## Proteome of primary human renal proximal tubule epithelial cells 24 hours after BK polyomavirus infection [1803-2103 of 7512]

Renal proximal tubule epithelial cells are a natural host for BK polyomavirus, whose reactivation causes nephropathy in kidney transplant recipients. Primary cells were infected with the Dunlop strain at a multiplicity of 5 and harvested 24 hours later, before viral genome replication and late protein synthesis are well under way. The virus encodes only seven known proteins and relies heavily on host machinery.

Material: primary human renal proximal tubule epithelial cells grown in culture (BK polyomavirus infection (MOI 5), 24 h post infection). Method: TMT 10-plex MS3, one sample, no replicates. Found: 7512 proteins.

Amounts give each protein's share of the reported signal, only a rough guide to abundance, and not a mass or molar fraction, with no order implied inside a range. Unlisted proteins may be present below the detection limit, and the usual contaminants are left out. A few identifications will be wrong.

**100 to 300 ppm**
Alanyl-tRNA editing protein Aarsd1 (AARSD1)
BRISC complex subunit Abraxas 2 (ABRAXAS2)
Arf-GAP with coiled-coil, ANK repeat and PH domain-containing protein 2 (ACAP2)
Golgi resident protein GCP60 (ACBD3)
A-kinase anchor protein 17A (AKAP17A)
Aldehyde dehydrogenase family 16 member A1 (ALDH16A1)
THO complex subunit 4 (ALYREF)
Anaphase-promoting complex subunit 5 (ANAPC5)
Annexin A3 (ANXA3)
Aldehyde oxidase (AOX1)
AP-1 complex subunit gamma-like 2 (AP1G2)
RNA helicase aquarius (AQR)
ADP-ribosylation factor 4 (ARF4)
ADP-ribosylation factor GTPase-activating protein 1 (ARFGAP1)
Rho guanine nucleotide exchange factor 5 (ARHGEF5)
E3 ubiquitin-protein ligase ARIH1 (ARIH1)
LisH domain-containing protein ARMC9 (ARMC9)
Arf-GAP with SH3 domain, ANK repeat and PH domain-containing protein 1 (ASAP1)
ATPase family AAA domain-containing protein 2 (ATAD2)
Ubiquitin-like modifier-activating enzyme ATG7 (ATG7)
ATP synthase peripheral stalk subunit F6, mitochondrial (ATP5PF)
V-type proton ATPase subunit D (ATP6V1D)
V-type proton ATPase subunit E 1 (ATP6V1E1)
V-type proton ATPase subunit H (ATP6V1H)
Beta-2-microglobulin (B2M)
BAG family molecular chaperone regulator 5 (BAG5)
Protein bicaudal D homolog 1 (BICD1)
Biliverdin reductase A (BLVRA)
Golgi-resident adenosine 3',5'-bisphosphate 3'-phosphatase (BPNT2)
Basigin (BSG)
TATA-binding protein-associated factor 172 (BTAF1)
UPF0505 protein C16orf62 (C16orf62)
Calcium/calmodulin-dependent protein kinase type II subunit delta (CAMK2D)
F-actin-capping protein subunit alpha-2 (CAPZA2)
Coiled-coil domain-containing protein 124 (CCDC124)
Coiled-coil domain-containing protein 186 (CCDC186)
Cingulin (CGN)
Rab proteins geranylgeranyltransferase component A 2 (CHML)
Cysteine and histidine-rich domain-containing protein 1 (CHORDC1)
Mitochondrial disaggregase (CLPB)
Clathrin light chain A (CLTA)
N-acylneuraminate cytidylyltransferase (CMAS)
Carboxymethylenebutenolidase homolog (CMBL)
Conserved oligomeric Golgi complex subunit 1 (COG1)
Catechol O-methyltransferase (COMT)
Cytochrome c oxidase subunit 5B, mitochondrial (COX5B)
CREB-binding protein (CREBBP)
Dihydropyrimidinase-related protein 1 (CRMP1)
Very large A-kinase anchor protein (CRYBG3)
Cleavage stimulation factor subunit 2 tau variant (CSTF2T)
Transcriptional repressor CTCF (CTCF)
Beta-catenin-like protein 1 (CTNNBL1)
CTP synthase 1 (CTPS1)
Dipeptidyl peptidase 1 (CTSC)
Cytoplasmic FMR1-interacting protein 1 (CYFIP1)
Lipoamide acyltransferase component of branched-chain alpha-keto acid dehydrogenase complex, mitochondrial (DBT)
Dynactin subunit 4 (DCTN4)
Probable ATP-dependent RNA helicase DDX20 (DDX20)
Probable ATP-dependent RNA helicase DDX47 (DDX47)
Disks large homolog 5 (DLG5)
DnaJ homolog subfamily C member 16 (DNAJC16)
Protein DOP1B (DOP1B)
Dipeptidyl peptidase 2 (DPP7)
Developmentally-regulated GTP-binding protein 2 (DRG2)
Probable rRNA-processing protein EBP2 (EBNA1BP2)
Elongin-C (ELOC)
Elongator complex protein 2 (ELP2)
Mitochondrial enolase superfamily member 1 (ENOSF1)
General transcription and DNA repair factor IIH helicase/translocase subunit XPB (ERCC3)
Protein FAM83B (FAM83B)
F-BAR domain only protein 2 (FCHO2)
Formin-binding protein 1-like (FNBP1L)
Tissue alpha-L-fucosidase (FUCA1)
Glutamine amidotransferase-like class 1 domain-containing protein 3, mitochondrial (GATD3)
Guanylate-binding protein 1 (GBP1)
Grancalcin (GCA)
Rab GDP dissociation inhibitor alpha (GDI1)
GDP-L-fucose synthase (GFUS)
Gamma-glutamyl hydrolase (GGH)
GDP-mannose 4,6 dehydratase (GMDS)
GMP reductase 1 (GMPR)
GMP reductase 2 (GMPR2)
N-acetylglucosamine-6-sulfatase (GNS)
Golgin subfamily A member 1 (GOLGA1)
G protein-regulated inducer of neurite outgrowth 1 (GPRIN1)
Phospholipid hydroperoxide glutathione peroxidase GPX4 (GPX4)
Progranulin (GRN)
Transcription initiation factor IIE subunit beta (GTF2E2)
Histone H1.5 (H1-5)
Histone H2A type 1 (H2AC11)
HBS1-like protein (HBS1L)
3-hydroxyisobutyryl-CoA hydrolase, mitochondrial (HIBCH)
Hydroxymethylglutaryl-CoA lyase, mitochondrial (HMGCL)
Heterogeneous nuclear ribonucleoprotein H3 (HNRNPH3)
Estradiol 17-beta-dehydrogenase 11 (HSD17B11)
Protein HTATIP2 (HTATIP2)
Gamma-interferon-inducible protein 16 (IFI16)
Inhibitor of nuclear factor kappa-B kinase subunit beta (IKBKB)
NF-kappa-B essential modulator (IKBKG)
2-hydroxyacyl-CoA lyase 2 (ILVBL)
Importin-4 (IPO4)
E3 ubiquitin-protein ligase Itchy homolog (ITCH)
Isovaleryl-CoA dehydrogenase, mitochondrial (IVD)
KN motif and ankyrin repeat domain-containing protein 2 (KANK2)
E3 ubiquitin-protein ligase KCMF1 (KCMF1)
ATP-sensitive inward rectifier potassium channel 15 (KCNJ15)
KH domain-containing, RNA-binding, signal transduction-associated protein 3 (KHDRBS3)
Kinesin heavy chain isoform 5A (KIF5A)
KRR1 small subunit processome component homolog (KRR1)
Kynurenine--oxoglutarate transaminase 3 (KYAT3)
Serine beta-lactamase-like protein LACTB, mitochondrial (LACTB)
La-related protein 7 (LARP7)
Delta(14)-sterol reductase LBR (LBR)
DNA ligase 3 (LIG3)
Prolow-density lipoprotein receptor-related protein 1 (LRP1)
Leucine-rich repeat flightless-interacting protein 2 (LRRFIP2)
Protein LTV1 homolog (LTV1)
Putative RNA-binding protein Luc7-like 1 (LUC7L)
Mitotic spindle assembly checkpoint protein MAD1 (MAD1L1)
Protein mago nashi homolog 2 (MAGOHB)
Amine oxidase [flavin-containing] A (MAOA)
Dual specificity mitogen-activated protein kinase kinase 1 (MAP2K1)
Microtubule-associated protein RP/EB family member 2 (MAPRE2)
Serine/threonine-protein kinase MARK2 (MARK2)
Cell surface glycoprotein MUC18 (MCAM)
Methylcrotonoyl-CoA carboxylase beta chain, mitochondrial (MCCC2)
NADP-dependent malic enzyme (ME1)
Mediator of RNA polymerase II transcription subunit 12 (MED12)
Mediator of RNA polymerase II transcription subunit 14 (MED14)
Protein MEMO1 (MEMO1)
N(6)-adenosine-methyltransferase catalytic subunit METTL3 (METTL3)
GATOR2 complex protein MIOS (MIOS)
Multiple PDZ domain protein (MPDZ)
Maestro heat-like repeat-containing protein family member 1 (MROH1)
Large ribosomal subunit protein mL44 (MRPL44)
Small ribosomal subunit protein mS22 (MRPS22)
DNA mismatch repair protein Msh2 (MSH2)
Metallothionein-1E (MT1E)
Myotubularin (MTM1)
Myosin light chain 3 (MYL3)
Myosin light chain 6B (MYL6B)
Unconventional myosin-Vb (MYO5B)
Nucleosome assembly protein 1-like 4 (NAP1L4)
Neuron navigator 1 (NAV1)
Neurobeachin-like protein 1 (NBEAL1)
Nibrin (NBN)
Kinetochore protein NDC80 homolog (NDC80)
NADH dehydrogenase [ubiquinone] 1 alpha subcomplex subunit 10, mitochondrial (NDUFA10)
NADH dehydrogenase [ubiquinone] 1 alpha subcomplex subunit 9, mitochondrial (NDUFA9)
NADH dehydrogenase [ubiquinone] flavoprotein 2, mitochondrial (NDUFV2)
NF-X1-type zinc finger protein NFXL1 (NFXL1)
Nipped-B-like protein (NIPBL)
60S ribosomal export protein NMD3 (NMD3)
Nucleolar protein 16 (NOP16)
NPC intracellular cholesterol transporter 2 (NPC2)
RNA polymerase II-associated factor 1 homolog (PAF1)
Palladin (PALLD)
Poly(ADP-ribose) glycohydrolase (PARG)
Pre-B-cell leukemia transcription factor-interacting protein 1 (PBXIP1)
Pre-mRNA cleavage complex 2 protein Pcf11 (PCF11)
PEST proteolytic signal-containing nuclear protein (PCNP)
Choline-phosphate cytidylyltransferase A (PCYT1A)
Programmed cell death protein 5 (PDCD5)
2',5'-phosphodiesterase 12 (PDE12)
Protein disulfide-isomerase A5 (PDIA5)
Phosphatidylethanolamine-binding protein 1 (PEBP1)
Pleckstrin homology-like domain family B member 2 (PHLDB2)
Phosphatidylinositol 4-kinase type 2-alpha (PI4K2A)
Phosphatidylinositol 3-kinase catalytic subunit type 3 (PIK3C3)
Peptidyl-prolyl cis-trans isomerase NIMA-interacting 1 (PIN1)
Pleckstrin homology domain-containing family A member 2 (PLEKHA2)
Plexin-A1 (PLXNA1)
Phosphomannomutase 2 (PMM2)
Mitochondrial-processing peptidase subunit beta (PMPCB)
PMS1 protein homolog 1 (PMS1)
DNA polymerase delta catalytic subunit (POLD1)
DNA polymerase epsilon catalytic subunit A (POLE)
RING-type E3 ubiquitin-protein ligase PPIL2 (PPIL2)
Protein phosphatase 1A (PPM1A)
Protein phosphatase 1G (PPM1G)
Protein phosphatase methylesterase 1 (PPME1)
Serine/threonine-protein phosphatase PP1-beta catalytic subunit (PPP1CB)
Protein phosphatase 1 regulatory subunit 7 (PPP1R7)
Serine/threonine-protein phosphatase 2A 55 kDa regulatory subunit B alpha isoform (PPP2R2A)
Serine/threonine-protein phosphatase 4 regulatory subunit 1 (PPP4R1)
Serine/threonine-protein phosphatase 6 catalytic subunit (PPP6C)
Serine/threonine-protein phosphatase 6 regulatory subunit 3 (PPP6R3)
Prolyl endopeptidase-like (PREPL)
Mitochondrial ribonuclease P catalytic subunit (PRORP)
Pre-mRNA-splicing factor 18 (PRPF18)
U4/U6 small nuclear ribonucleoprotein Prp4 (PRPF4)
Proteasome subunit beta type-6 (PSMB6)
26S proteasome non-ATPase regulatory subunit 4 (PSMD4)
Prostaglandin E synthase 3 (PTGES3)
Serine/threonine-protein phosphatase 2A activator (PTPA)
Ras-related protein Rab-11B (RAB11B)
Ras-related protein Rab-18 (RAB18)
Ras-related protein Rab-1B (RAB1B)
Ras-related protein Rab-3B (RAB3B)
Ras-related protein Rab-5C (RAB5C)
Ras-related protein Rab-6B (RAB6B)
RNA-binding protein Raly (RALY)
GTP-binding nuclear protein Ran (RAN)
Ran-specific GTPase-activating protein (RANBP1)
Ran-binding protein 3 (RANBP3)
RNA-binding protein 10 (RBM10)
Splicing factor 45 (RBM17)
RNA-binding protein 26 (RBM26)
RNA-binding protein 8A (RBM8A)
Reticulocalbin-1 (RCN1)
Raftlin (RFTN1)
GTP-binding protein Rheb (RHEB)
Transforming protein RhoA (RHOA)
Regulator of microtubule dynamics protein 1 (RMDN1)
60S ribosomal protein L22-like 1 (RPL22L1)
60S ribosomal protein L27 (RPL27)
Ribosomal protein uL30-like (RPL7L1)
Small ribosomal subunit protein uS11 (RPS14)
40S ribosomal protein S15 (RPS15)
Small ribosomal subunit protein uS10 (RPS20)
Small ribosomal subunit protein eS25 (RPS25)
Ribosome biogenesis regulatory protein homolog (RRS1)
RNA polymerase-associated protein RTF1 homolog (RTF1)
RUN and FYVE domain-containing protein 2 (RUFY2)
Protein S100-A16 (S100A16)
Lysosome membrane protein 2 (SCARB2)
Succinate dehydrogenase [ubiquinone] iron-sulfur subunit, mitochondrial (SDHB)
Methanethiol oxidase (SELENBP1)
Septin-11 (SEPTIN11)
Sphingosine-1-phosphate lyase 1 (SGPL1)
Paired amphipathic helix protein Sin3a (SIN3A)
Signal-induced proliferation-associated 1-like protein 1 (SIPA1L1)
Monocarboxylate transporter 4 (SLC16A3)
ADP/ATP translocase 3 (SLC25A6)
Sulfate transporter (SLC26A2)
Long-chain fatty acid transport protein 4 (SLC27A4)
Sodium bicarbonate cotransporter 3 (SLC4A7)
Sarcolemmal membrane-associated protein (SLMAP)
Synaptosomal-associated protein 23 (SNAP23)
Synaptosomal-associated protein 29 (SNAP29)
U2 small nuclear ribonucleoprotein B'' (SNRPB2)
Sortilin (SORT1)
Spermatogenesis-associated serine-rich protein 2 (SPATS2)
Signal peptidase complex subunit 2 (SPCS2)
Msx2-interacting protein (SPEN)
Serum response factor-binding protein 1 (SRFBP1)
Serine/arginine-rich splicing factor 2 (SRSF2)
Serine/arginine-rich splicing factor 5 (SRSF5)
Serine/arginine-rich splicing factor 9 (SRSF9)
Signal transducer and activator of transcription 2 (STAT2)
Double-stranded RNA-binding protein Staufen homolog 2 (STAU2)
Stromal interaction molecule 1 (STIM1)
STE20/SPS1-related proline-alanine-rich protein kinase (STK39)
Striatin-3 (STRN3)
Syntaxin-binding protein 4 (STXBP4)
ATP-dependent RNA helicase SUPV3L1, mitochondrial (SUPV3L1)
Synergin gamma (SYNRG)
TBC1 domain family member 5 (TBC1D5)
F-box-like/WD repeat-containing protein TBL1XR1 (TBL1XR1)
TRPM8 channel-associated factor 1 (TCAF1)
Tuftelin-interacting protein 11 (TFIP11)
THO complex subunit 1 (THOC1)
Mitochondrial import inner membrane translocase subunit TIM44 (TIMM44)
Protein disulfide-isomerase TMX3 (TMX3)
Tumor necrosis factor alpha-induced protein 2 (TNFAIP2)
Trinucleotide repeat-containing gene 6A protein (TNRC6A)
Trafficking protein particle complex subunit 11 (TRAPPC11)
Trafficking protein particle complex subunit 9 (TRAPPC9)
tRNA (uracil-5-)-methyltransferase homolog A (TRMT2A)
Terminal uridylyltransferase 4 (TUT4)
Terminal uridylyltransferase 7 (TUT7)
Thioredoxin domain-containing protein 12 (TXNDC12)
NEDD8-activating enzyme E1 catalytic subunit (UBA3)
E3 ubiquitin-protein ligase UBR1 (UBR1)
UBX domain-containing protein 1 (UBXN1)
Protein unc-13 homolog B (UNC13B)
Cytochrome b-c1 complex subunit 7 (UQCRB)
Cytochrome b-c1 complex subunit 2, mitochondrial (UQCRC2)
Ubiquitin carboxyl-terminal hydrolase 48 (USP48)
Probable U3 small nucleolar RNA-associated protein 11 (UTP11)
U3 small nucleolar RNA-associated protein 15 homolog (UTP15)
U3 small nucleolar RNA-associated protein 18 homolog (UTP18)
Spermatogenesis-defective protein 39 homolog (VIPAS39)
Vacuolar protein sorting-associated protein 29 (VPS29)
Vacuolar protein-sorting-associated protein 36 (VPS36)
Vam6/Vps39-like protein (VPS39)
Vacuolar protein sorting-associated protein 53 homolog (VPS53)
WAS protein family homolog 2 (WASH2P)
WW domain-binding protein 11 (WBP11)
WD repeat-containing protein 5 (WDR5)
WD repeat-containing protein 7 (WDR7)
WD repeat-containing protein 75 (WDR75)
WD repeat-containing protein 82 (WDR82)
Pre-mRNA-splicing factor SYF1 (XAB2)
Transcriptional coactivator YAP1 (YAP1)
YTH domain-containing family protein 3 (YTHDF3)
Zinc finger CCCH domain-containing protein 11A (ZC3H11A)
Zinc finger CCCH domain-containing protein 18 (ZC3H18)
Zinc finger CCCH domain-containing protein 4 (ZC3H4)
Zinc finger CCCH domain-containing protein 7A (ZC3H7A)
E3 ubiquitin-protein ligase ZNF598 (ZNF598)